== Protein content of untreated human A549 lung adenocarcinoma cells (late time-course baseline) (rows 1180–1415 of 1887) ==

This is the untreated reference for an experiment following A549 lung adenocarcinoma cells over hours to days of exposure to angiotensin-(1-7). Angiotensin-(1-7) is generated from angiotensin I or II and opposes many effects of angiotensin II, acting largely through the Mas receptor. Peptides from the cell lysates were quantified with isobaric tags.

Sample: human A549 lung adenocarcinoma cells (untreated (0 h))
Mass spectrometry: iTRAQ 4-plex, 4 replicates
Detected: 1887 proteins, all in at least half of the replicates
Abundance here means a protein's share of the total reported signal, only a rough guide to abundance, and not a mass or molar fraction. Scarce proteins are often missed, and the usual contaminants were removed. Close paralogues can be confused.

rank	gene	name	share (ppm)	detected in
1180	TIMM9	Mitochondrial import inner membrane translocase subunit Tim9	99	4/4
1181	DNAJB11	DnaJ homolog subfamily B member 11	99	4/4
1182	NRP1	Neuropilin-1	99	4/4
1183	GAA	Lysosomal alpha-glucosidase	99	4/4
1184	ACAA1	3-ketoacyl-CoA thiolase, peroxisomal	99	4/4
1185	SLTM	SAFB-like transcription modulator	98	4/4
1186	MAT2B	Methionine adenosyltransferase 2 subunit beta	98	2/4
1187	GFPT1	Glutamine--fructose-6-phosphate aminotransferase [isomerizing] 1	98	4/4
1188	OGDH	2-oxoglutarate dehydrogenase complex component E1	97	4/4
1189	AIP	AH receptor-interacting protein	97	4/4
1190	TIMM8A	Mitochondrial import inner membrane translocase subunit Tim8 A	97	3/4
1191	GSTK1	Glutathione S-transferase kappa 1	97	4/4
1192	PTRH2	Peptidyl-tRNA hydrolase 2, mitochondrial	96	4/4
1193	NUDCD2	NudC domain-containing protein 2	96	3/4
1194	MCTS1	Malignant T-cell-amplified sequence 1	96	3/4
1195	SYNE1	Nesprin-1	96	3/4
1196	PDHA1	Pyruvate dehydrogenase E1 component subunit alpha, somatic form, mitochondrial	96	4/4
1197	CDH2	Cadherin-2	95	4/4
1198	GRPEL1	GrpE protein homolog 1, mitochondrial	95	3/4
1199	MID1	E3 ubiquitin-protein ligase Midline-1	95	3/4
1200	CYB5R3	NADH-cytochrome b5 reductase 3	95	4/4
1201	ABCF1	ATP-binding cassette sub-family F member 1	95	4/4
1202	SMC1A	Structural maintenance of chromosomes protein 1A	95	4/4
1203	FARSA	Phenylalanine--tRNA ligase alpha subunit	95	4/4
1204	PYGL	Glycogen phosphorylase, liver form	94	4/4
1205	SNX6	Sorting nexin-6	94	4/4
1206	SDHB	Succinate dehydrogenase [ubiquinone] iron-sulfur subunit, mitochondrial	94	4/4
1207	LPP	Lipoma-preferred partner	94	4/4
1208	TSFM	Elongation factor Ts, mitochondrial	94	4/4
1209	ARF5	ADP-ribosylation factor 5	94	4/4
1210	PRMT5	Protein arginine N-methyltransferase 5	94	4/4
1211	DDX27	Probable ATP-dependent RNA helicase DDX27	93	4/4
1212	IK	Protein Red	92	4/4
1213	MKI67	Proliferation marker protein Ki-67	92	4/4
1214	DDX23	Probable ATP-dependent RNA helicase DDX23	92	3/4
1215	SORD	Sorbitol dehydrogenase	92	4/4
1216	RACGAP1	Rac GTPase-activating protein 1	92	3/4
1217	MYG1	MYG1 exonuclease	91	4/4
1218	NAT10	RNA cytidine acetyltransferase	91	3/4
1219	DDOST	Dolichyl-diphosphooligosaccharide--protein glycosyltransferase 48 kDa subunit	91	4/4
1220	SNRPD3	Small nuclear ribonucleoprotein Sm D3	91	4/4
1221	RBM4/RBM4B	RNA-binding protein 4	90	3/4
1222	SMS	Spermine synthase	90	4/4
1223	MRPL53	Large ribosomal subunit protein mL53	90	4/4
1224	NOL6	Nucleolar protein 6	90	3/4
1225	MLEC	Malectin	90	4/4
1226	PSMD10	26S proteasome non-ATPase regulatory subunit 10	90	3/4
1227	ACOT1/ACOT2	Acyl-coenzyme A thioesterase 1	90	4/4
1228	SRPRB	Signal recognition particle receptor subunit beta	90	4/4
1229	PLOD1	Procollagen-lysine,2-oxoglutarate 5-dioxygenase 1	90	3/4
1230	MRPL40	Large ribosomal subunit protein mL40	89	4/4
1231	UBTF	Nucleolar transcription factor 1	89	4/4
1232	DDX42	ATP-dependent RNA helicase DDX42	89	4/4
1233	PDLIM5	PDZ and LIM domain protein 5	89	4/4
1234	PPP1R14B	Protein phosphatase 1 regulatory subunit 14B	89	4/4
1235	NHERF1	Na(+)/H(+) exchange regulatory cofactor NHE-RF1	89	3/4
1236	NAA15	N-alpha-acetyltransferase 15, NatA auxiliary subunit	89	4/4
1237	AIMP2	Aminoacyl tRNA synthase complex-interacting multifunctional protein 2	88	4/4
1238	IGF2BP3	Insulin-like growth factor 2 mRNA-binding protein 3	87	4/4
1239	PDCD6	Programmed cell death protein 6	87	4/4
1240	SDF4	45 kDa calcium-binding protein	86	4/4
1241	KPNA6	Importin subunit alpha-7	86	4/4
1242	ACSL4	Long-chain-fatty-acid--CoA ligase 4	86	4/4
1243	HCFC1	Host cell factor 1	86	4/4
1244	EIF2AK2	Interferon-induced, double-stranded RNA-activated protein kinase	86	4/4
1245	NUP62	Nuclear pore glycoprotein p62	85	4/4
1246	NUP98	Nuclear pore complex protein Nup98-Nup96	85	3/4
1247	HEXB	Beta-hexosaminidase subunit beta	85	4/4
1248	PGM2	Phosphopentomutase	84	4/4
1249	VPS29	Vacuolar protein sorting-associated protein 29	84	4/4
1250	DDX39A	ATP-dependent RNA helicase DDX39A	84	4/4
1251	NPM3	Nucleoplasmin-3	84	4/4
1252	ATXN10	Ataxin-10	84	3/4
1253	TIAL1/TIA1	Nucleolysin TIAR	84	4/4
1254	PAWR	PRKC apoptosis WT1 regulator protein	83	4/4
1255	STT3B	Dolichyl-diphosphooligosaccharide--protein glycosyltransferase subunit STT3B	83	3/4
1256	AHCYL1/AHCYL2	S-adenosylhomocysteine hydrolase-like protein 1	83	3/4
1257	SUMO3	Small ubiquitin-related modifier 3	83	4/4
1258	LAMC1	Laminin subunit gamma-1	83	4/4
1259	LMAN2	Vesicular integral-membrane protein VIP36	83	4/4
1260	PRPSAP2	Phosphoribosyl pyrophosphate synthase-associated protein 2	83	4/4
1261	PGAM5	Serine/threonine-protein phosphatase PGAM5, mitochondrial	82	4/4
1262	PHGDH	D-3-phosphoglycerate dehydrogenase	82	4/4
1263	PPP3R1	Calcineurin subunit B type 1	82	4/4
1264	NUP35	Nucleoporin NUP35	82	4/4
1265	ASNS	Asparagine synthetase [glutamine-hydrolyzing]	81	4/4
1266	MPRIP	Myosin phosphatase Rho-interacting protein	81	4/4
1267	UQCRQ	Cytochrome b-c1 complex subunit 8	81	4/4
1268	NUP214	Nuclear pore complex protein Nup214	81	4/4
1269	CHMP2B	Charged multivesicular body protein 2b	80	3/4
1270	GDI1	Rab GDP dissociation inhibitor alpha	80	4/4
1271	CYB5A	Cytochrome b5	80	4/4
1272	GBE1	1,4-alpha-glucan-branching enzyme	80	4/4
1273	UPF1	Regulator of nonsense transcripts 1	80	3/4
1274	NDUFB4	NADH dehydrogenase [ubiquinone] 1 beta subcomplex subunit 4	80	3/4
1275	EGLN1	Egl nine homolog 1	80	3/4
1276	ALDH1B1	Aldehyde dehydrogenase X, mitochondrial	79	4/4
1277	SEC31A	Protein transport protein Sec31A	79	3/4
1278	TWF1	Twinfilin-1	79	4/4
1279	DNPH1	5-hydroxymethyl-dUMP N-hydrolase	79	4/4
1280	DUT	Deoxyuridine 5'-triphosphate nucleotidohydrolase, mitochondrial	79	4/4
1281	ANXA3	Annexin A3	79	4/4
1282	HSD17B12	Very-long-chain 3-oxoacyl-CoA reductase	78	4/4
1283	NDUFA10	NADH dehydrogenase [ubiquinone] 1 alpha subcomplex subunit 10, mitochondrial	78	4/4
1284	RAB1B/RAB1C	Ras-related protein Rab-1B	78	3/4
1285	OXSR1	Serine/threonine-protein kinase OSR1	77	3/4
1286	TECR	Very-long-chain enoyl-CoA reductase	77	4/4
1287	CDV3	Protein CDV3 homolog	77	2/4
1288	NPTN	Neuroplastin	77	4/4
1289	CDC5L	Cell division cycle 5-like protein	77	4/4
1290	COX6C	Cytochrome c oxidase subunit 6C	76	3/4
1291	SHTN1	Shootin-1	76	4/4
1292	PSMA4	Proteasome subunit alpha type-4	76	4/4
1293	GORASP2	Golgi reassembly-stacking protein 2	75	4/4
1294	TRMT10C	tRNA methyltransferase 10 homolog C	75	4/4
1295	ME2	NAD-dependent malic enzyme, mitochondrial	75	4/4
1296	TXNDC12	Thioredoxin domain-containing protein 12	75	4/4
1297	CCDC124	Coiled-coil domain-containing protein 124	75	4/4
1298	NIPSNAP2	Protein NipSnap homolog 2	75	4/4
1299	SNW1	SNW domain-containing protein 1	74	3/4
1300	STK24/STK26	Serine/threonine-protein kinase 24	74	3/4
1301	DDX54	ATP-dependent RNA helicase DDX54	74	4/4
1302	NAA50	N-alpha-acetyltransferase 50	74	3/4
1303	PTRHD1	Putative peptidyl-tRNA hydrolase PTRHD1	74	4/4
1304	RAD50	DNA repair protein RAD50	74	4/4
1305	DRG1	Developmentally-regulated GTP-binding protein 1	74	3/4
1306	RCN2	Reticulocalbin-2	74	4/4
1307	IST1	IST1 homolog	74	3/4
1308	HDGFL2	Hepatoma-derived growth factor-related protein 2	73	4/4
1309	DYNLT1	Dynein light chain Tctex-type 1	73	4/4
1310	PSMB1	Proteasome subunit beta type-1	73	3/4
1311	ZC3H18	Zinc finger CCCH domain-containing protein 18	73	4/4
1312	TBRG4	FAST kinase domain-containing protein 4	72	4/4
1313	SLC27A2	Long-chain fatty acid transport protein 2	72	4/4
1314	MRPS22	Small ribosomal subunit protein mS22	72	3/4
1315	VBP1	Prefoldin subunit 3	72	2/4
1316	BID	BH3-interacting domain death agonist	72	4/4
1317	SLC25A1	Tricarboxylate transport protein, mitochondrial	71	2/4
1318	CHCHD2/CHCHD2P9	Coiled-coil-helix-coiled-coil-helix domain-containing protein 2	71	4/4
1319	PIN4	Peptidyl-prolyl cis-trans isomerase NIMA-interacting 4	71	3/4
1320	UBQLN1/UBQLN4	Ubiquilin-1	71	4/4
1321	SNX2	Sorting nexin-2	71	4/4
1322	BUD31	Protein BUD31 homolog	71	4/4
1323	UTP18	U3 small nucleolar RNA-associated protein 18 homolog	71	3/4
1324	ABCF2	ATP-binding cassette sub-family F member 2	70	3/4
1325	FAU	Ubiquitin-like FUBI-ribosomal protein eS30 fusion protein	70	4/4
1326	GNAS	Guanine nucleotide-binding protein G(s) subunit alpha isoforms XLas	70	4/4
1327	PNP	Purine nucleoside phosphorylase	70	4/4
1328	TUBB4A	Tubulin beta-4A chain	70	4/4
1329	SCFD1	Sec1 family domain-containing protein 1	69	3/4
1330	COPS2	COP9 signalosome complex subunit 2	69	4/4
1331	GNAI3	Guanine nucleotide-binding protein G(i) subunit alpha-3	69	4/4
1332	RSU1	Ras suppressor protein 1	69	4/4
1333	TOMM34	Mitochondrial import receptor subunit TOM34	68	4/4
1334	AKR7L/AKR7A2	Aflatoxin B1 aldehyde reductase member 4	68	3/4
1335	TM9SF4	Transmembrane 9 superfamily member 4	68	4/4
1336	POLE3	DNA polymerase epsilon subunit 3	68	3/4
1337	RAP1GDS1	Rap1 GTPase-GDP dissociation stimulator 1	68	4/4
1338	IRF2BP2	Interferon regulatory factor 2-binding protein 2	68	4/4
1339	SNRPD1	Small nuclear ribonucleoprotein Sm D1	68	4/4
1340	PDCD11	Protein RRP5 homolog	68	3/4
1341	IPO4	Importin-4	67	4/4
1342	INA	Alpha-internexin	67	4/4
1343	MRPL50	Large ribosomal subunit protein mL50	67	4/4
1344	DCBLD2	Discoidin, CUB and LCCL domain-containing protein 2	67	4/4
1345	ENY2	Transcription and mRNA export factor ENY2	67	3/4
1346	DNAJC10	DnaJ homolog subfamily C member 10	67	4/4
1347	MRPS34	Small ribosomal subunit protein mS34	66	4/4
1348	SARS2	Serine--tRNA ligase, mitochondrial	66	3/4
1349	CHMP2A	Charged multivesicular body protein 2a	66	4/4
1350	DLAT	Dihydrolipoyllysine-residue acetyltransferase component of pyruvate dehydrogenase complex, mitochondrial	65	4/4
1351	DCUN1D1	DCN1-like protein 1	65	3/4
1352	EIF2A	Eukaryotic translation initiation factor 2A	65	4/4
1353	NT5E	5'-nucleotidase	65	4/4
1354	CHMP5	Charged multivesicular body protein 5	65	4/4
1355	FHL2	Four and a half LIM domains protein 2	65	4/4
1356	PPP1R9B	Neurabin-2	65	4/4
1357	PSMD12	26S proteasome non-ATPase regulatory subunit 12	65	4/4
1358	NEMF	Ribosome quality control complex subunit NEMF	64	3/4
1359	NDRG3	Protein NDRG3	64	4/4
1360	SEC23A	Protein transport protein Sec23A	64	4/4
1361	LOXL2	Lysyl oxidase homolog 2	64	4/4
1362	GADD45GIP1	Large ribosomal subunit protein mL64	64	4/4
1363	NDUFB7	NADH dehydrogenase [ubiquinone] 1 beta subcomplex subunit 7	64	2/4
1364	CHD4/CHD5	Chromodomain-helicase-DNA-binding protein 4	64	4/4
1365	ENO2	Gamma-enolase	63	4/4
1366	LRRC47	Leucine-rich repeat-containing protein 47	63	4/4
1367	RPA1	Replication protein A 70 kDa DNA-binding subunit	63	4/4
1368	EDC4	Enhancer of mRNA-decapping protein 4	63	4/4
1369	GOLGB1	Golgin subfamily B member 1	62	4/4
1370	ATP6V1G1/ATP6V1G2	V-type proton ATPase subunit G 1	62	4/4
1371	FAM107B	Protein FAM107B	62	4/4
1372	EIF3J	Eukaryotic translation initiation factor 3 subunit J	62	4/4
1373	PYCR1	Pyrroline-5-carboxylate reductase 1, mitochondrial	61	4/4
1374	RRP1	Ribosomal RNA processing protein 1 homolog A	61	4/4
1375	MRPL11	Large ribosomal subunit protein uL11m	61	4/4
1376	OCIAD1	OCIA domain-containing protein 1	61	4/4
1377	FAM114A1	Protein NOXP20	61	4/4
1378	CA12	Carbonic anhydrase 12	61	3/4
1379	SLC2A1	Solute carrier family 2, facilitated glucose transporter member 1	61	4/4
1380	GALK1	Galactokinase	61	4/4
1381	PLAA	Phospholipase A-2-activating protein	60	4/4
1382	NT5DC1	5'-nucleotidase domain-containing protein 1	60	4/4
1383	PRPS1/PRPS1L1	Ribose-phosphate pyrophosphokinase 1	60	3/4
1384	NNT	NAD(P) transhydrogenase, mitochondrial	60	4/4
1385	PEG10	Retrotransposon-derived protein PEG10	60	4/4
1386	FERMT2	Fermitin family homolog 2	60	4/4
1387	PYM1	Partner of Y14 and mago	59	3/4
1388	PRPF6	Pre-mRNA-processing factor 6	59	4/4
1389	TRAM1	Translocating chain-associated membrane protein 1	59	4/4
1390	APEH	Acylamino-acid-releasing enzyme	59	4/4
1391	MRPS30	Large ribosomal subunit protein mL65	59	4/4
1392	NUP205	Nuclear pore complex protein Nup205	59	3/4
1393	COPG2	Coatomer subunit gamma-2	59	4/4
1394	MFF	Mitochondrial fission factor	59	4/4
1395	MIA3	Transport and Golgi organization protein 1 homolog	58	4/4
1396	SUCLA2	Succinate--CoA ligase [ADP-forming] subunit beta, mitochondrial	58	3/4
1397	PPA2	Inorganic pyrophosphatase 2, mitochondrial	58	4/4
1398	NCAPH	Condensin complex subunit 2	58	4/4
1399	CAPG	Macrophage-capping protein	57	2/4
1400	ZNF207	BUB3-interacting and GLEBS motif-containing protein ZNF207	57	4/4
1401	TM9SF3	Transmembrane 9 superfamily member 3	57	4/4
1402	ERLIN1	Erlin-1	57	4/4
1403	ANKFY1	Rabankyrin-5	57	4/4
1404	ADSL	Adenylosuccinate lyase	57	3/4
1405	LIMS1	LIM and senescent cell antigen-like-containing domain protein 1	56	4/4
1406	TMX2	Thioredoxin-related transmembrane protein 2	56	3/4
1407	GATAD2B/GATAD2A	Transcriptional repressor p66-beta	56	3/4
1408	ARL6IP5	PRA1 family protein 3	56	4/4
1409	SMAD3	Mothers against decapentaplegic homolog 3	55	3/4
1410	PSMD5	26S proteasome non-ATPase regulatory subunit 5	55	4/4
1411	PELP1	Proline-, glutamic acid- and leucine-rich protein 1	55	4/4
1412	HSPG2	Basement membrane-specific heparan sulfate proteoglycan core protein	55	3/4
1413	CD81	CD81 antigen	55	4/4
1414	PXN	Paxillin	54	4/4
1415	NUP155	Nuclear pore complex protein Nup155	54	4/4